## Proteins of European perch testis from control males [1-376 of 7529]

Gonads (testes) were taken from mature male European perch (Perca fluviatilis) during the spawning season. These fish were kept in clean, methamphetamine-free water as controls in an exposure experiment. Whole tissue was homogenised and its proteins measured by label-free mass spectrometry.

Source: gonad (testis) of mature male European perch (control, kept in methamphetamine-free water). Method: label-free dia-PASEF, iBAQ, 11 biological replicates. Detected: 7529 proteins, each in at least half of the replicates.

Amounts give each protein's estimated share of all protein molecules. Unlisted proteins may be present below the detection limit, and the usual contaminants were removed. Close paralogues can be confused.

Rank	Id	Protein name	Share (%)	Found in
1	A0A6A5FGE6	Tubulin beta chain	5	11/11
2	A0A6A5ECM3	Tubulin alpha chain	4.2	11/11
3	A0A6A5DW84	Carbonic anhydrase 4	3.2	11/11
4	A0A484CA07	Uncharacterized protein	2.4	11/11
5	A0A6A5FJ67	Histone H2B	2.3	11/11
6	PFLUV_G00178600	Globin domain-containing protein	1.5	11/11
7	PFLUV_G00228740	creatine kinase	1.3	11/11
8	A0A6A5FNV6	Myeloid leukemia factor 1	1.2	11/11
9	A0A6A5END0	IF rod domain-containing protein	1.1	11/11
10	A0A6A5ETY1	Adenylate kinase isoenzyme 1	1.1	11/11
11	PFLUV_G00213740	Uncharacterized protein	1	11/11
12	A0A484DE81	Histone H2A/H2B/H3 domain-containing protein	0.96	11/11
13	A0A6A5EIA6	Histone H2A	0.86	11/11
14	PFLUV_G00068720	Peptidyl-prolyl cis-trans isomerase	0.8	11/11
15	EPR50_G00089800	Tyrosine specific protein phosphatases domain-containing protein	0.8	11/11
16	PFLUV_G00155310	Fatty acid-binding protein, heart	0.76	11/11
17	C3UZX0	Fatty acid binding protein H6 isoform	0.73	11/11
18	PFLUV_G00136170	Serotransferrin	0.67	11/11
19	PFLUV_G00155900	Tektin	0.67	11/11
20	A0A6A5E4Q1	Tubulin beta chain	0.65	11/11
21	A0A484D567	EF-hand domain-containing protein	0.64	11/11
22	A0A6A5EII3	Histone H4	0.64	11/11
23	A0A6A5E0S7	ATP synthase subunit beta	0.62	11/11
24	A0A6A5FL03	Tubulin alpha chain	0.59	11/11
25	A0A6A5ERP1	14-3-3 domain-containing protein	0.59	11/11
26	A0A6A5F0T3	Uncharacterized protein	0.58	11/11
27	PFLUV_G00246070	Globin domain-containing protein	0.58	11/11
28	A0A484CVL2	Tubulin alpha chain	0.57	10/11
29	A0A6A5FGZ3	Transgelin	0.56	11/11
30	A0A6A5EAK7	Globin domain-containing protein	0.56	11/11
31	A0A6A5FG89	Cilia- and flagella-associated protein 77	0.55	11/11
32	A0A6A5EBS8	Dynein light chain roadblock	0.53	11/11
33	A0A6A5E0G6	Tektin	0.52	11/11
34	PFLUV_G00171950	Calponin	0.52	11/11
35	A0A6A5FS16	Ubiquitin carboxyl-terminal hydrolase	0.52	11/11
36	A0A6A5FAJ7	glyceraldehyde-3-phosphate dehydrogenase (phosphorylating)	0.51	11/11
37	A0A484DK89	Malate dehydrogenase	0.49	11/11
38	PFLUV_G00196480	Ig-like domain-containing protein	0.47	11/11
39	A0A6A5F6Z5	ADF-H domain-containing protein	0.47	11/11
40	A0A6A5F4K3	Axonemal dynein light intermediate polypeptide 1	0.46	11/11
41	PFLUV_G00053290	Tubulin alpha chain	0.43	11/11
42	A0A6A5ERR4	Histidine kinase/HSP90-like ATPase domain-containing protein	0.43	11/11
43	A0A6A5ET83	Beta-actin	0.42	11/11
44	A0A6A5FB25	Tubulin beta chain	0.42	11/11
45	PFLUV_G00246090	Globin domain-containing protein	0.41	11/11
46	A0A6A5FS24	Peroxiredoxin-2	0.38	11/11
47	HSP10	10 kDa heat shock protein, mitochondrial	0.37	11/11
48	PFLUV_G00087590	Apolipoprotein A-II	0.37	11/11
49	A0A6A5ERA9	Tumor protein D52	0.36	11/11
50	A0A6A5FCT5	14-3-3 domain-containing protein	0.35	11/11
51	A0A6A5FE47	IF rod domain-containing protein	0.35	11/11
52	PFLUV_G00126930	Uncharacterized protein	0.35	11/11
53	PFLUV_G00124020	Rhodanese domain-containing protein	0.34	11/11
54	A0A6A5DUB8	ATP synthase subunit alpha	0.32	11/11
55	A0A6A5F7I9	Protein Flattop	0.3	11/11
56	PFLUV_G00012080	Myosin-11	0.3	11/11
57	A0A6A5EMP1	phosphopyruvate hydratase	0.29	11/11
58	A0A6A5E6X5	14-3-3 domain-containing protein	0.29	11/11
59	A0A6A5FEQ0	Adenosylhomocysteinase	0.29	11/11
60	PFLUV_G00191480	Superoxide dismutase	0.28	11/11
61	PFLUV_G00079540	Aldehyde dehydrogenase, mitochondrial	0.28	11/11
62	PFLUV_G00114280	Radial spoke head component 4A	0.27	11/11
63	A0A6A5F0S2	Protein S100	0.26	11/11
64	A0A6A5EXB7	EF-hand domain-containing family member C2	0.26	11/11
65	A0A484D4Q2	Prostaglandin E synthase 3	0.25	11/11
66	A0A484DK33	IF rod domain-containing protein	0.25	11/11
67	PFLUV_G00160970	Uncharacterized protein	0.25	11/11
68	A0A6A5EZ62	Peroxiredoxin-6	0.24	11/11
69	A0A6A5FEC2	Triosephosphate isomerase	0.24	11/11
70	PFLUV_G00134260	peptidylprolyl isomerase	0.23	11/11
71	A0A6A5ET05	Peroxiredoxin-5	0.23	11/11
72	A0A6A5DMZ9	Ribose-phosphate pyrophosphokinase N-terminal domain-containing protein	0.23	11/11
73	PFLUV_G00058900	RIB43A-like with coiled-coils protein 1	0.23	11/11
74	A0A6A5FSI5	HMG box domain-containing protein	0.22	11/11
75	PFLUV_G00269770	IF rod domain-containing protein	0.22	11/11
76	A0A484DC86	Transitional endoplasmic reticulum ATPase	0.22	11/11
77	A0A6A5EM95	Tropomyosin beta chain	0.22	11/11
78	PFLUV_G00006730	AFP-like domain-containing protein	0.22	11/11
79	A0A6A5FGG7	Sulfotransferase	0.21	11/11
80	A0A6A5F4P7	Microsomal glutathione S-transferase 3	0.21	11/11
81	A0A6A5F061	c-Myc-binding protein	0.2	11/11
82	PFLUV_G00054550	Citrate synthase	0.19	11/11
83	A0A6A5ERE8	Cilia- and flagella-associated protein 20	0.19	11/11
84	A0A6A5EKR4	Radial spoke head protein 9 homolog	0.18	11/11
85	A0A6A5EXS7	Profilin	0.18	11/11
86	A0A6A5E0L9	Tubulin beta chain	0.18	11/11
87	A0A6A5FP23	Calpain catalytic domain-containing protein	0.18	11/11
88	A0A6A5FIL6	LIM zinc-binding domain-containing protein	0.18	11/11
89	A0A6A5E3F7	Sperm-associated antigen 6	0.18	11/11
90	A0A6A5E7R8	Nucleoside diphosphate kinase	0.17	11/11
91	PFLUV_G00166630	Thioredoxin	0.17	11/11
92	PFLUV_G00065780	Coiled-coil domain-containing protein 151	0.17	11/11
93	A0A6A5ERF2	Large ribosomal subunit protein uL23	0.17	11/11
94	A0A6A5EKP7	Translin	0.17	11/11
95	A0A6A5DXA2	Ras-related C3 botulinum toxin substrate 1	0.17	11/11
96	A0A6A5EE86	Radial spoke head component 1	0.17	11/11
97	PFLUV_G00193750	J domain-containing protein	0.17	11/11
98	PFLUV_G00059620	glutathione transferase	0.15	11/11
99	A0A6A5ECT3	Dynein light chain Tctex-type 1	0.15	11/11
100	A0A6A5E8T3	Dynein light chain 1, axonemal	0.15	11/11
101	A0A6A5F9G6	14-3-3 domain-containing protein	0.15	11/11
102	EPR50_G00219080	Uncharacterized protein	0.15	11/11
103	PFLUV_G00260850	H15 domain-containing protein	0.14	11/11
104	A0A6A5EEF0	Malate dehydrogenase	0.14	11/11
105	EPR50_G00026910	F-box domain-containing protein	0.14	11/11
106	A0A4D6CL63	Cytochrome c oxidase subunit 2	0.14	11/11
107	A0A6A5DRU5	Cystatin domain-containing protein	0.14	11/11
108	A0A6A5F339	NTF2-related export protein	0.14	11/11
109	A0A484DDV8	H15 domain-containing protein	0.14	11/11
110	PFLUV_G00164320	Uncharacterized protein	0.14	11/11
111	A0A6A5FH67	Dynein light chain	0.14	11/11
112	EPR50_G00128540	Profilin	0.14	11/11
113	A0A6A5EWC6	ADP/ATP translocase	0.14	11/11
114	A0A6A5DNI6	Cystatin domain-containing protein	0.14	11/11
115	A0A6A5F3P2	Tctex1 domain-containing protein 1	0.14	11/11
116	A0A6A5FQS5	Heme-binding protein soul5, like	0.14	11/11
117	A0A6A5FNV2	IF rod domain-containing protein	0.13	11/11
118	A0A6A5F240	Iron-binding zinc finger CDGSH type domain-containing protein	0.13	11/11
119	A0A6A5DVM0	Myosin regulatory light chain 2 smooth muscle isoform	0.13	11/11
120	EPR50_G00209180	creatine kinase	0.13	11/11
121	PFLUV_G00258090	Enkurin domain-containing protein	0.13	11/11
122	A0A484C1F3	Actin, aortic smooth muscle	0.13	11/11
123	A0A6A5ECH0	Radial spoke head protein 3 homolog	0.13	11/11
124	A0A6A5FH62	Cilia- and flagella-associated protein 45	0.13	11/11
125	EPR50_G00222930	Importin N-terminal domain-containing protein	0.13	11/11
126	A0A6A5FDE5	Nucleoside diphosphate kinase homolog 7	0.13	11/11
127	A0A6A5FKA7	protein deglycase	0.13	11/11
128	A0A6A5EYF5	ATP synthase subunit d, mitochondrial	0.13	11/11
129	A0A6A5FCZ4	MSP domain-containing protein	0.13	11/11
130	PFLUV_G00258050	Uncharacterized protein	0.12	11/11
131	PFLUV_G00115150	Mitochondria-eating protein	0.12	11/11
132	PFLUV_G00160960	Apolipoprotein M	0.12	11/11
133	EPR50_G00081000	Calponin-homology (CH) domain-containing protein	0.12	11/11
134	A0A484DKL5	Beta-actin	0.12	11/11
135	A0A6A5E567	glutamate dehydrogenase	0.12	11/11
136	PFLUV_G00219990	Carbonyl reductase 1	0.12	11/11
137	A0A6A5EQB6	Phosphoglycerate kinase	0.12	11/11
138	A0A6A5EEJ7	Ribose-phosphate pyrophosphokinase N-terminal domain-containing protein	0.12	11/11
139	PFLUV_G00172040	NACHT domain-containing protein	0.12	11/11
140	A0A6A5EH56	Tyrosine-protein phosphatase domain-containing protein	0.12	11/11
141	A0A6A5FHA3	Dynein axonemal intermediate chain 1	0.11	11/11
142	A0A6A5F898	Isocitrate dehydrogenase	0.11	11/11
143	A0A6A5DWH3	ATP synthase peripheral stalk subunit F6	0.11	11/11
144	PFLUV_G00253320	Armadillo repeat-containing domain-containing protein	0.11	11/11
145	A0A6A5EUE2	Cytochrome c oxidase subunit	0.11	11/11
146	A0A6A5E4H5	Aldehyde dehydrogenase domain-containing protein	0.11	11/11
147	A0A6A5DVG3	Stress-induced-phosphoprotein 1	0.11	11/11
148	A0A6A5DU65	78 kDa glucose-regulated protein	0.11	11/11
149	PFLUV_G00270630	Uncharacterized protein	0.11	11/11
150	PFLUV_G00205570	Peptidyl-prolyl cis-trans isomerase	0.11	11/11
151	A0A6A5FDJ0	ATP synthase subunit e, mitochondrial	0.1	11/11
152	A0A6A5FKS3	Histocompatibility (minor) 13	0.1	11/11
153	A0A484DRC0	Pyruvate kinase	0.1	11/11
154	A0A6A5E8N5	H15 domain-containing protein	0.1	11/11
155	A0A6A5EK28	Ribulose-phosphate 3-epimerase	0.1	11/11
156	PFLUV_G00132650	Cystatin fetuin-A-type domain-containing protein	0.1	11/11
157	A0A6A5EJY2	S100/CaBP-9k-type calcium binding subdomain domain-containing protein	0.099	11/11
158	PFLUV_G00114150	Lamin B2	0.099	11/11
159	A0A6A5F7E5	GTP-binding nuclear protein Ran	0.099	11/11
160	EPR50_G00010400	Protein dpy-30 homolog	0.098	11/11
161	A0A6A5FFZ5	RIB43A-like with coiled-coils protein 2	0.098	11/11
162	A0A6A5DV48	Fructose-bisphosphate aldolase	0.098	11/11
163	A0A6A5F5V6	Testis-expressed protein 49	0.097	11/11
164	A0A6A5F7C3	Vesicle-associated membrane protein-associated protein A	0.097	11/11
165	A0A484CB96	PARK2 co-regulated	0.097	11/11
166	A0A6A5EGU5	Fructose-bisphosphate aldolase	0.097	11/11
167	A0A6A5EBI2	AAA+ ATPase domain-containing protein	0.097	11/11
168	A0A6A5E289	Anterior gradient 1	0.097	11/11
169	A0A6A5FNY6	AAA+ ATPase domain-containing protein	0.096	11/11
170	A0A484CM73	RuvB-like helicase	0.095	11/11
171	A0A6A5F3B8	Ubiquitin carboxyl-terminal hydrolase	0.094	11/11
172	EPR50_G00078680	ATP synthase F1 subunit epsilon	0.094	11/11
173	A0A6A5EU28	Guanidinoacetate N-methyltransferase	0.094	11/11
174	A0A6A5E1Q7	T-complex protein 1 subunit beta	0.093	11/11
175	PFLUV_G00121860	Nucleoside diphosphate kinase B	0.093	11/11
176	A0A6A5EB36	Annexin	0.093	11/11
177	A0A6A5E0E0	Apple domain-containing protein	0.093	11/11
178	A0A6A5EI92	Condensin complex subunit 1 C-terminal domain-containing protein	0.092	11/11
179	EPR50_G00010570	T-complex protein 1 subunit gamma	0.092	11/11
180	A0A6A5DWR1	Aconitate hydratase, mitochondrial	0.091	11/11
181	A0A6A5DSG0	Ubiquitin-like domain-containing protein	0.091	11/11
182	A0A6A5FDR8	Domain of unknown function with conserved HDNR motif domain-containing protein	0.091	11/11
183	A0A6A5F0B0	Elongation factor 1-gamma	0.091	11/11
184	PFLUV_G00012670	Protein disulfide-isomerase	0.09	11/11
185	A0A6A5F363	ornithine carbamoyltransferase	0.089	11/11
186	A0A6A5DWV1	Prohibitin	0.089	11/11
187	PFLUV_G00096670	Uncharacterized protein	0.089	11/11
188	A0A6A5FLH3	EF-hand domain-containing protein	0.088	11/11
189	A0A484CSY7	Domain of unknown function with conserved HDNR motif domain-containing protein	0.088	11/11
190	EPR50_G00193110	Cytochrome b5 domain-containing protein 1	0.087	11/11
191	A0A6A5ECH6	Peptidyl-prolyl cis-trans isomerase	0.087	11/11
192	A0A484DCN0	Activated RNA polymerase II transcriptional coactivator p15	0.087	11/11
193	A0A6A5F327	Adenylate kinase 8	0.087	11/11
194	PFLUV_G00260600	Uncharacterized protein	0.087	11/11
195	A0A6A5EKH7	SAM domain-containing protein	0.086	11/11
196	PFLUV_G00198930	Sperm-associated antigen 8	0.086	11/11
197	A0A6A5F7J5	Large ribosomal subunit protein uL16	0.086	11/11
198	PFLUV_G00143280	TCTP domain-containing protein	0.084	11/11
199	A0A6A5FK01	ATP synthase subunit b	0.083	11/11
200	PFLUV_G00159340	Sodium/potassium-transporting ATPase subunit alpha	0.083	11/11
201	A0A6A5ECR9	Ras-related protein Rab-10	0.083	11/11
202	PFLUV_G00242560	Annexin	0.082	11/11
203	A0A6A5FAX8	Peptidyl-prolyl cis-trans isomerase	0.082	11/11
204	A0A6A5ESI7	Large ribosomal subunit protein eL14	0.082	11/11
205	PFLUV_G00050990	H15 domain-containing protein	0.08	9/11
206	A0A484D3Y4	Proteasome subunit alpha type	0.08	11/11
207	PFLUV_G00226050	Thioredoxin-dependent peroxide reductase, mitochondrial	0.08	11/11
208	PFLUV_G00149460	60 kDa heat shock protein, mitochondrial	0.079	11/11
209	PFLUV_G00141550	Collagen alpha-3(VI) chain	0.079	11/11
210	A0A6A5FJY5	14-3-3 protein epsilon	0.079	11/11
211	A0A6A5EZ25	SH3 domain-binding glutamic acid-rich-like protein	0.078	11/11
212	A0A6A5F919	Tctex1 domain-containing protein 2	0.078	11/11
213	PFLUV_G00014310	glutathione transferase	0.078	11/11
214	PFLUV_G00133920	AAA+ ATPase domain-containing protein	0.077	11/11
215	A0A6A5EF66	Fatty acid-binding protein, brain	0.077	11/11
216	A0A6A5EZ27	Outer dynein arm-docking complex subunit 4	0.077	11/11
217	A0A6A5E2R9	Rab GDP dissociation inhibitor	0.076	11/11
218	PFLUV_G00039120	Bulb-type lectin domain-containing protein	0.076	11/11
219	A0A6A5F2Q6	RanBD1 domain-containing protein	0.076	11/11
220	PFLUV_G00097270	Cilia- and flagella-associated protein 161	0.076	11/11
221	PFLUV_G00160700	ATPase AAA-type core domain-containing protein	0.076	11/11
222	A0A6A5DNH7	60S ribosomal protein L21	0.075	11/11
223	PFLUV_G00077070	Annexin	0.074	11/11
224	A0A6A5FHS8	RuvB-like helicase	0.074	11/11
225	A0A6A5F9X6	Sodium/potassium-transporting ATPase subunit beta	0.074	11/11
226	PFLUV_G00160730	Bromo domain-containing protein	0.074	11/11
227	PFLUV_G00200710	Uncharacterized protein	0.074	11/11
228	A0A6A5E5P8	Cytochrome c oxidase subunit 5B, mitochondrial	0.073	11/11
229	A0A6A5ELR7	Rho GDP-dissociation inhibitor 1	0.072	11/11
230	A0A6A5EP85	Scavenger receptor class B member 2	0.072	11/11
231	A0A6A5E155	Small ribosomal subunit protein uS7	0.071	11/11
232	A0A6A5E031	14-3-3 domain-containing protein	0.071	11/11
233	A0A6A5E0F4	UBC core domain-containing protein	0.071	11/11
234	A0A6A5EK76	NADH dehydrogenase [ubiquinone] iron-sulfur protein 6, mitochondrial	0.07	11/11
235	A0A484D3W9	Small ribosomal subunit protein eS17	0.069	11/11
236	A0A6A5FRW2	Annexin	0.068	11/11
237	A0A6A5EDE1	Vta1/callose synthase N-terminal domain-containing protein	0.068	11/11
238	PFLUV_G00195990	FBA domain-containing protein	0.068	11/11
239	PFLUV_G00121660	ATP synthase subunit O, mitochondrial	0.067	11/11
240	PFLUV_G00195300	peptidyl-tRNA hydrolase	0.067	11/11
241	PFLUV_G00228370	Uncharacterized protein	0.066	11/11
242	A0A6A5ECH4	40S ribosomal protein S12	0.066	11/11
243	A0A6A5FDE4	Proteasome inhibitor PI31 subunit	0.066	11/11
244	A0A6A5FQV9	Phosphoglycerate mutase	0.066	11/11
245	A0A6A5FNZ7	Saccharopine dehydrogenase-like oxidoreductase	0.066	11/11
246	A0A484C6A2	Elongin-C	0.065	11/11
247	A0A6A5E181	Solute carrier family 25 member 3	0.064	11/11
248	A0A6A5E7Q9	T-complex protein 1 subunit alpha	0.064	11/11
249	PFLUV_G00211760	Protein LEG1 homolog	0.062	11/11
250	A0A6A5FKX0	Cell division control protein 42 homolog	0.061	11/11
251	A0A6A5EYG1	Ciliogenesis-associated TTC17-interacting protein	0.061	11/11
252	A0A6A5FRP8	Uncharacterized protein	0.061	11/11
253	A0A6A5ELM4	Branched-chain-amino-acid aminotransferase	0.061	11/11
254	A0A6A5EZG8	Ras-related protein Rab-1A	0.061	11/11
255	A0A6A5FG95	Large ribosomal subunit protein eL22	0.06	11/11
256	A0A6A5EKU0	enoyl-CoA hydratase	0.06	11/11
257	A0A6A5F634	N-acetylneuraminate lyase	0.06	11/11
258	PFLUV_G00063760	S-formylglutathione hydrolase	0.06	11/11
259	A0A6A5EPE4	Glutathione peroxidase	0.059	11/11
260	A0A6A5ETL0	Galectin	0.059	11/11
261	PFLUV_G00144800	D-3-phosphoglycerate dehydrogenase	0.059	11/11
262	PFLUV_G00268160	Ig-like domain-containing protein	0.059	11/11
263	A0A6A5EA88	Secretory carrier-associated membrane protein	0.058	11/11
264	PFLUV_G00205780	Septin	0.058	11/11
265	A0A6A5EAS3	Peptidyl-prolyl cis-trans isomerase	0.058	11/11
266	PFLUV_G00125370	Lysosomal-associated membrane protein 2	0.058	11/11
267	A0A6A5EMW5	Small ribosomal subunit protein uS17	0.057	11/11
268	A0A6A5ECD5	Caldesmon 1b	0.057	11/11
269	A0A484C8D6	methylmalonate-semialdehyde dehydrogenase (CoA acylating)	0.057	11/11
270	A0A6A5F2E0	Large ribosomal subunit protein uL24	0.057	11/11
271	PFLUV_G00166640	Prostaglandin reductase 1	0.057	11/11
272	A0A6A5DUU2	Voltage-dependent anion-selective channel protein 1	0.056	11/11
273	A0A484CGR6	Histidine kinase/HSP90-like ATPase domain-containing protein	0.056	10/11
274	A0A6A5EY51	Nucleosome assembly protein 1-like 4a	0.056	11/11
275	A0A6A5FNP3	Clathrin light chain	0.056	11/11
276	A0A6A5EN03	Calcium-transporting ATPase	0.055	11/11
277	A0A6A5EPP7	Tubulin-specific chaperone A	0.055	11/11
278	A0A6A5FKQ1	Pyruvate dehydrogenase E1 component subunit beta	0.055	11/11
279	A0A6A5DMG6	Histone H2B	0.055	11/11
280	A0A484D4D5	peptidylprolyl isomerase	0.054	11/11
281	A0A6A5EAF0	glutathione transferase	0.054	11/11
282	A0A6A5DWB3	LIM and SH3 domain protein 1	0.052	11/11
283	EPR50_G00144390	Bromo domain-containing protein	0.052	11/11
284	PFLUV_G00126440	peptidylprolyl isomerase	0.052	11/11
285	A0A6A5FIG3	Aspartate aminotransferase	0.052	11/11
286	A0A6A5F7U8	Protein disulfide-isomerase	0.052	11/11
287	PFLUV_G00229980	Alpha-actinin-1	0.052	11/11
288	A0A6A5EZH9	Medium-chain specific acyl-CoA dehydrogenase, mitochondrial	0.052	11/11
289	A0A6A5FD52	Transketolase	0.051	11/11
290	PFLUV_G00171530	Beta-enolase	0.051	11/11
291	A0A6A5FRW3	Small ribosomal subunit protein eS1	0.051	11/11
292	A0A6A5DXR1	Thioredoxin domain-containing protein	0.051	11/11
293	A0A6A5FQ68	TOG domain-containing protein	0.051	11/11
294	A0A6A5F8Q0	EF-hand domain-containing protein	0.051	11/11
295	A0A6A5FLI3	Aspartate aminotransferase	0.051	11/11
296	A0A6A5DSW4	Trifunctional enzyme subunit beta, mitochondrial	0.051	11/11
297	A0A6A5E373	Small ribosomal subunit protein uS10	0.051	11/11
298	PFLUV_G00032660	Meiosis-specific nuclear structural protein 1	0.051	11/11
299	A0A6A5FMS3	Calcium-transporting ATPase	0.05	11/11
300	PFLUV_G00270910	Hemopexin	0.05	11/11
301	A0A6A5DN13	26S proteasome regulatory subunit 7	0.05	11/11
302	A0A6A5E9K3	MORN repeat-containing protein 5	0.05	11/11
303	A0A6A5E311	Aldo-keto reductase family 1 member B1	0.049	11/11
304	A0A484CPK6	Elongation factor 1-alpha	0.049	11/11
305	A0A6A5DVI6	ATP synthase subunit	0.049	11/11
306	A0A6A5DRA7	Cytochrome c domain-containing protein	0.049	11/11
307	PFLUV_G00131420	VWFA domain-containing protein	0.049	11/11
308	A0A6A5E9K4	aldehyde dehydrogenase (NAD(+))	0.048	11/11
309	PFLUV_G00145670	Epidermal growth factor-like protein 6	0.048	10/11
310	PFLUV_G00128280	Uncharacterized protein	0.048	11/11
311	A0A6A5EC81	Cytochrome c oxidase subunit 5A, mitochondrial	0.048	11/11
312	PFLUV_G00160990	Lipocalin/cytosolic fatty-acid binding domain-containing protein	0.047	11/11
313	A0A6A5F3U9	Cell division control protein 42 homolog	0.046	11/11
314	A0A6A5F390	26S proteasome non-ATPase regulatory subunit 4	0.046	11/11
315	A0A6A5FIY0	Dynein light chain	0.046	11/11
316	A0A484D2J2	40S ribosomal protein S27	0.046	11/11
317	A0A6A5F3F4	Coronin	0.046	11/11
318	A0A484D3X7	Small ribosomal subunit protein eS21	0.046	11/11
319	EPR50_G00048960	Peptidyl-prolyl cis-trans isomerase	0.046	11/11
320	PFLUV_G00112230	Basigin	0.045	11/11
321	A0A6A5EIH7	DUF4200 domain-containing protein	0.045	11/11
322	A0A6A5EKM0	Syntaxin-7	0.045	11/11
323	EPR50_G00226530	Enkurin domain-containing protein	0.045	11/11
324	A0A6A5E9M4	AAA+ ATPase domain-containing protein	0.045	11/11
325	PFLUV_G00002320	T-complex protein 1 subunit delta	0.044	11/11
326	A0A6A5FPZ7	40S ribosomal protein S25	0.044	11/11
327	A0A6A5FQT7	40S ribosomal protein S6	0.044	11/11
328	A0A6A5EAB5	T-complex protein 1 subunit epsilon	0.044	11/11
329	EPR50_G00216320	Globin domain-containing protein	0.043	11/11
330	A0A6A5DYQ6	EF-hand domain-containing protein	0.043	11/11
331	A0A6A5EEZ4	Translation elongation factor IF5A C-terminal domain-containing protein	0.043	11/11
332	A0A6A5EV71	26S proteasome non-ATPase regulatory subunit 13	0.043	11/11
333	A0A6A5E0N7	Metavinculin	0.042	11/11
334	PFLUV_G00072660	Cytosol aminopeptidase domain-containing protein	0.042	11/11
335	A0A6A5E9H7	L-lactate dehydrogenase	0.042	11/11
336	PFLUV_G00263840	Lumican	0.042	11/11
337	APIP	Methylthioribulose-1-phosphate dehydratase	0.042	11/11
338	A0A6A5EAA7	NADH dehydrogenase [ubiquinone] 1 beta subcomplex subunit 4	0.042	11/11
339	A0A484D2Z4	MPN domain-containing protein	0.042	11/11
340	A0A6A5FDA5	NAD-capped RNA hydrolase NUDT12	0.042	11/11
341	A0A484D479	Tubulin alpha chain	0.042	11/11
342	A0A6A5DYW4	T-complex protein 1 subunit eta	0.041	11/11
343	AK2	Adenylate kinase 2, mitochondrial	0.041	11/11
344	EPR50_G00165560	FERM domain-containing protein	0.041	11/11
345	A0A6A5EG52	Glutathione S-transferase rho	0.041	11/11
346	A0A6A5FA00	Domain of unknown function with conserved HDNR motif domain-containing protein	0.041	11/11
347	A0A6A5DUU4	Small ribosomal subunit protein uS11	0.041	11/11
348	EPR50_G00241580	2-oxoacid dehydrogenase acyltransferase catalytic domain-containing protein	0.041	11/11
349	PFLUV_G00002640	Aminopeptidase puromycin sensitive	0.041	11/11
350	PFLUV_G00139470	Small ribosomal subunit protein eS28	0.041	11/11
351	A0A484CMM5	Cilia- and flagella-associated protein 53	0.04	11/11
352	A0A6A5FJN6	Ubiquitin-activating enzyme E1 C-terminal domain-containing protein	0.04	11/11
353	A0A484D063	Cystathionine gamma-lyase	0.04	11/11
354	A0A6A5EE32	Transmembrane emp24 domain-containing protein 10	0.04	11/11
355	PFLUV_G00218260	Integrase catalytic domain-containing protein	0.04	11/11
356	A0A6A5EUX4	NADH dehydrogenase 1 alpha subcomplex subunit 4	0.04	11/11
357	EPR50_G00081970	RRM domain-containing protein	0.04	11/11
358	A0A6A5EX32	Tropomyosin alpha-1 chain	0.039	11/11
359	A0A6A5FMI5	Large ribosomal subunit protein eL22	0.039	11/11
360	PFLUV_G00201360	Annexin	0.039	11/11
361	PFLUV_G00253730	Armadillo repeat-containing domain-containing protein	0.039	11/11
362	PFLUV_G00181720	DUF4795 domain-containing protein	0.039	11/11
363	PFLUV_G00123900	PDZ domain-containing protein	0.039	11/11
364	A0A6A5EL30	Protein pitchfork	0.038	11/11
365	A0A6A5FCE2	Nuclear transport factor 2	0.038	11/11
366	EPR50_G00200760	ADF-H domain-containing protein	0.038	11/11
367	PFLUV_G00030560	Bifunctional purine biosynthesis protein ATIC	0.038	11/11
368	PFLUV_G00105270	Uncharacterized protein	0.038	11/11
369	A0A484DEN7	Tubulin beta chain	0.038	11/11
370	A0A484CR13	Elongation factor 1-delta	0.038	11/11
371	A0A6A5EK19	AAA+ ATPase domain-containing protein	0.037	11/11
372	A0A6A5EEG3	ATP synthase subunit e, mitochondrial	0.037	11/11
373	A0A6A5FEC9	Transaldolase	0.037	11/11
374	PFLUV_G00223200	Phosphoglycerate mutase	0.037	10/11
375	A0A6A5FH81	Anaphase-promoting complex subunit 4 WD40 domain-containing protein	0.037	11/11
376	A0A484CJ69	palmitoyl-protein hydrolase	0.037	11/11

Flagellar and sperm proteins rank among the most abundant: tubulins, tektins, carbonic anhydrase 4 and creatine kinase. This fits a ripe testis packed with spermatozoa. Several globins point to blood in the tissue, and transgelin and calponin reflect smooth muscle of the gonad wall and ducts.